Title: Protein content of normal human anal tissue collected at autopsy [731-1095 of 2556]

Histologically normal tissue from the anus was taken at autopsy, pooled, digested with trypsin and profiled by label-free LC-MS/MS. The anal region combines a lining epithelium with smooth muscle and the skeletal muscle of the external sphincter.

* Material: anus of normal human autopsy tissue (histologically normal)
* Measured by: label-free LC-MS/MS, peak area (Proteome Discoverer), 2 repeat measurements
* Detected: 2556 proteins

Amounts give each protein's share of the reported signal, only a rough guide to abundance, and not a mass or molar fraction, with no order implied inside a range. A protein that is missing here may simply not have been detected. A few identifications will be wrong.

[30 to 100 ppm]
* AARS1
* ABHD14B
* ACOT7
* ACTR1B
* ADD3
* ADK
* AEBP1
* AGL
* AIMP1
* AKAP12
* AKAP17A
* AKR1C4
* ALAD
* ALDH1A2
* ALDH1A3
* ALDH3B1
* ALDH6A1
* ANO6
* ANP32A
* ANP32B
* AP1B1
* AP2B1
* APEH
* APEX1
* APOB
* APOC2
* APOD
* APOE
* ARCN1
* ARHGAP1
* ARHGAP17
* ARPC2
* ARPC3
* ARPC5L
* ASPH
* ASPN
* ASS1
* ATL3
* ATP12A
* ATP1A3
* ATP1B3
* ATP2B4
* ATP5MG
* ATP5PD
* ATP6V1A
* B2M
* BAX
* BLVRA
* C1QC
* C1S
* C5
* CAP2
* CASQ2
* CAT
* CAVIN2
* CCDC88A
* CCT2
* CCT5
* CCT7
* CD109
* CD14
* CD47
* CD55
* CDC37
* CFHR1
* CFHR2
* CFI
* CHCHD2
* CKAP4
* CLIC4
* CMA1
* CNN3
* COL1A2
* COPB2
* COPG1
* COX6B1
* CRK
* CRNN
* CYCS
* CYRIB
* DAD1
* DDB1
* DDX17
* DDX39A
* DDX39B
* DENND2B
* DHX9
* DLD
* DLST
* ECHS1
* EHD4
* EIF3K
* ELAVL1
* ELN
* EMILIN1
* EML2
* EPB41L2
* EPHX1
* EPPK1
* ERAP1
* ERO1A
* ERP29
* ETF1
* ETFB
* FAHD1
* FAM114A1
* FDPS
* FERMT1
* FERMT2
* FH
* FN1
* FUBP1
* FUS
* G6PD
* GARS1
* GBE1
* GBP1
* GBP2
* GDI1
* GLO1
* GLRX
* GLTP
* GM2A
* GNA11
* GNB4
* GNPDA2
* GOT2
* GPX1
* GPX3
* GSPT1
* GSR
* GSS
* GSTK1
* H1-0
* H1-5
* HEBP1
* HEBP2
* HK1
* HLA-B
* HLA-E
* HNRNPA0
* HNRNPH3
* HNRNPM
* HNRNPU
* HP1BP3
* HPRT1
* HSD17B10
* HSD17B12
* HSPH1
* IDE
* IDH3A
* IGHA2
* IGHM
* IGHV3-7
* IGHV3-74
* IGKV2-24
* IGKV3-20
* IGKV3D-11
* IGKV3D-20
* IL1RN
* IMPA2
* ISOC1
* ISOC2
* ITIH1
* KARS1
* KCTD12
* KHDRBS1
* KIF5A
* KIF5B
* KIF5C
* KIT
* KLK6
* KPNB1
* KRT15
* KRT19
* KRT77
* KTN1
* LAMC1
* LMCD1
* LRPPRC
* LRRC59
* LSM3
* LTBP4
* LYPLA1
* LZTFL1
* MACROH2A1
* MAOB
* MAP1B
* MAPK1
* MAPK10
* MAPK14
* MAPK3
* MAPK9
* MAPRE1
* MAT2B
* MFAP2
* MGLL
* MGST2
* MYBPC2
* MYOF
* MYOZ2
* MYPN
* NAMPT
* NANS
* NAPA
* NAXE
* NDRG1
* NDUFA5
* NDUFV2
* NIBAN2
* NID1
* NME2P1
* NME3
* NNMT
* NQO2
* NSFL1C
* NT5E
* NUCB1
* OGN
* OLFML1
* OLFML3
* OSTF1
* OXCT1
* PABPC1
* PABPC4
* PAICS
* PARVA
* PCMT1
* PDAP1
* PDCD4
* PDGFRA
* PDHB
* PDLIM3
* PDLIM7
* PEA15
* PFDN2
* PFDN4
* PFKM
* PFN3
* PHPT1
* PICALM
* PIP5K1C
* PLTP
* PODN
* PON1
* PPL
* PPP1R7
* PPP2R1B
* PREP
* PRKACA
* PRKAR2A
* PRKCSH
* PSMA1
* PSMA2
* PSMB2
* PSMB4
* PSMB5
* PSMB8
* PSMD11
* PSMD2
* PSMD5
* PSMF1
* PTBP1
* PTGES3
* PTGIS
* PTGR1
* PURA
* PYCARD
* QDPR
* RAB18
* RAB3D
* RAB5C
* RAB7A
* RAD23A
* RANBP1
* RBMXL2
* RBP4
* RCN1
* RFTN1
* RNMT
* RPA1
* RPL13
* RPL13A
* RPL22
* RPL24
* RPL27
* RPL35
* RPL6
* RPL8
* RPN2
* RPS12
* RPS14
* RPS15A
* RPS19
* RPS26
* RPS4Y1
* RPS6
* RPS7
* RRAS
* RRBP1
* RSU1
* RTCB
* RUVBL1
* SCP2
* SDHA
* SEC31A
* SERPINA7
* SERPINB6
* SERPINF2
* SET
* SFPQ
* SFXN3
* SLC25A11
* SLC44A2
* SLC4A1
* SNAP91
* SNCA
* SNX1
* SNX12
* SORBS2
* SORD
* SPON1
* SPRR1A
* SPRR2A
* SPRR2D
* SPRR3
* SPTBN4
* SRI
* SRL
* SRP9
* SRSF5
* STK4
* STX7
* SUMO3
* SYNM
* TCP1
* THBS1
* TMOD3
* TMPO
* TMSB10
* TMT1A
* TNC
* TNS1
* TNXB
* TPT1
* TRIM72
* TTLL12
* TUFM
* TWF1
* TXNDC5
* U2AF2
* UBE2I
* UBE2K
* UBE2M
* UBE2N
* UFM1
* UGDH
* USP14
* USP5
* VAMP2
* VBP1
* VPS29
* VPS35
* VWF
* WARS1